Uncharacterized protein (PF3D7_1108800) in Plasmodium falciparum

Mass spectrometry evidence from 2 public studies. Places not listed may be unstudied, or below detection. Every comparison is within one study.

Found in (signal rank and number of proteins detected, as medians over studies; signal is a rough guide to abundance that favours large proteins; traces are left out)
- cultured cells; rank 1900 of 4100 (1 study)
- stage V gametocytes; rank 1400 of 2300 (1 study)
- gametocytes; rank 2700 of 4300 (1 study)